Pde6b (Rod cGMP-specific 3',5'-cyclic phosphodiesterase subunit beta), Mus musculus

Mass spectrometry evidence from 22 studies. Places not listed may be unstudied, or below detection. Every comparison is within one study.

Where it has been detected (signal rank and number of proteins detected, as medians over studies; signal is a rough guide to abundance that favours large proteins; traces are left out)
- neural retina; no. 160 of 6200 (2 studies, 120 to 210)
- retina; no. 190 of 3000 (16 studies, middle half 76 to 280)
- cone photoreceptors; no. 770 of 1100 (1 study)

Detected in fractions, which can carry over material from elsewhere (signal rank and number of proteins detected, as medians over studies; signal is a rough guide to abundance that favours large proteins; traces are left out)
- retina photoreceptor segments, photoreceptor segments; no. 28 of 3000 (1 study)
- retina, membranes; no. 130 of 2600 (2 studies, 120 to 150)
- retina outer nuclear layer, outer nuclear layer; no. 570 of 3200 (1 study)

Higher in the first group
- 4 weeks vs 1 week of age [spleen of C57BL/6J mice]: 1.8-fold (n=10)

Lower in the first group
- rd10 (vehicle-treated) vs normal C57BL/6J [neural retina of mice at postnatal day 18]: 3.6-fold (n=4)
- AdipoR1 knockout vs wild type [neural retina of mice]: 3.3-fold (n=6)
- Rho P23H/WT retinitis pigmentosa model vs wild type [retinas of adult C57BL/6J mice]: 1.8-fold (n=8)
- rd10 retinal degeneration vs wild type, both dark-reared [retina of dark-reared C57BL/6J mice at about postnatal day 37]: 17-fold (n=4)
- rd10 retinal degeneration vs wild type [retinas of young adult C57BL/6J mice raised in the dark until P28 then in cyclic light]: quantified only in wild-type (n=6)
- Oat knockout vs heterozygous [retina of Oat mutant mouse line]: 2.2-fold (n=4)

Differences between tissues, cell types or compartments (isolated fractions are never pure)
- outer nuclear layer vs photoreceptor segments, in control mice [Mus musculus]: 29-fold lower (n=6)